## mbt (Serine/threonine-protein kinase PAK mbt), Drosophila melanogaster

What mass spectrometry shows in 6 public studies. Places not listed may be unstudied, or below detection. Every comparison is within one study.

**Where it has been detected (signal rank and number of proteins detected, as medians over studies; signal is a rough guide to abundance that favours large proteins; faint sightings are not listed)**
  S2R+ cells [rank 2100 of 4200 (1 study)]
  head [rank 3400 of 5800 (2 studies, 3300 to 3500)]
  prepupa [rank 4100 of 6900 (1 study)]

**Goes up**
  P. entomophila infection (16 h) vs uninfected [dissected guts of adult male Drosophila melanogaster]: quantified only in male 16 h infected (n=5)

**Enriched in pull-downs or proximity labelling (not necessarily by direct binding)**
  formaldehyde crosslinked vs non-crosslinked [oligo-dT polyA+ RNA pull-downs from Drosophila S2 cells]: quantified only in FA (n=3)